Title: Eukaryotic translation initiation factor 5A-1 (iff-1) in Caenorhabditis elegans

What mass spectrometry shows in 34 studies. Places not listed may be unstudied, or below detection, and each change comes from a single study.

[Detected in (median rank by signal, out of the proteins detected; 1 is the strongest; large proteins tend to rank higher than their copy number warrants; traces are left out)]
  gravid adult: rank 79 of 3400 (1 study)
  embryo: rank 110 of 1900 (1 study)
  whole worm: rank 100 of 1400 (1 study)
  gonad: rank 180 of 2500 (1 study)
  whole organism: rank 230 of 3800 (7 studies, 110 to 830)
  whole animal: rank 260 of 3300 (4 studies, 37 to 490)
  whole body: rank 200 of 1800 (7 studies, 74 to 450)
  germline: rank 130 of 720 (1 study)
  adult worm: rank 270 of 2100 (1 study)
  young adult: rank 540 of 3000 (4 studies, 220 to 1200)
  L4 larva: rank 510 of 1700 (1 study)
  larva: rank 760 of 3300 (1 study)
  intestine: rank 660 of 2100 (1 study)
  dauer larva: rank 850 of 3100 (1 study)

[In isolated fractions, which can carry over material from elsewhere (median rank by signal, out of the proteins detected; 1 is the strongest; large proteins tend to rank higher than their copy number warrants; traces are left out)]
  whole animal, polysomes: rank 210 of 2900 (1 study)
  whole animal, insoluble fraction: rank 320 of 3900 (1 study)
  whole-animal lysate, soluble fraction: rank 360 of 4000 (1 study)
  whole-animal lysate, insoluble fraction: rank 760 of 2700 (1 study)

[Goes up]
  adult day 10 vs adult day 1 — single whole adult Caenorhabditis elegans worms — 1.5× (n=10)
  adult day 5 vs adult day 1 — single whole adult Caenorhabditis elegans worms — 2× (n=11)
  tif-1A RNAi vs control RNAi at adult day 12 — whole adult Caenorhabditis elegans worms fed E. coli HT115 — 2.1× (n=5)

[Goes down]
  day 6 vs day 0, wild type — insoluble protein aggregates from Caenorhabditis elegans — 1.6× (n=3)
  day 15 vs day 1 of adulthood, wild type — whole adult C. elegans worms — 2× (n=4)
  rpn-6 RNAi vs empty vector RNAi — whole day 5 adult Caenorhabditis elegans worms — 1.7× (n=3)

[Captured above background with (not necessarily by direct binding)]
  TEBP-2::GFP IP vs untagged N2 IP — anti-GFP immunoprecipitates from extracts of Caenorhabditis elegans embryos — 2× (n=4, technical repeats)
  MEG-1::GFP pull-down vs untagged N2 control — anti-GFP pull-downs from embryos of Caenorhabditis elegans — 3.4× (n=2)
  LIN-40::MYC pull-down vs untagged N2 control — anti-MYC immunoprecipitates from embryo extracts of Caenorhabditis elegans — quantified only in LIN-40::MYC IP (n=4)
  mitoUFD pull-down vs mitoGFP control pull-down — GFP-Trap pull-downs from mitochondrial fractions of Caenorhabditis elegans day 1 adults — 2.6× (n=4)

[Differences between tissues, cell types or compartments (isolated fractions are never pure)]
  gonad vs intestine, single-worm tissue — Caenorhabditis elegans — 4.9× higher (n=6)
  gonad vs intestine, tissue pooled from five worms — Caenorhabditis elegans — 2× higher (n=4)
  gonad vs intestine — Caenorhabditis elegans — 18× higher (n=3)